APZ42_018746, Actin-binding LIM protein 1 in Daphnia magna

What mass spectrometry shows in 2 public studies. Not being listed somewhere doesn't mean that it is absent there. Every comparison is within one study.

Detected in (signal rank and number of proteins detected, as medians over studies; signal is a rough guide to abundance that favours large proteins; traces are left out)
- whole organism  #890 of 2300 (1 study)
- gut  #1500 of 5000 (1 study)
- whole body  #1400 of 4400 (1 study)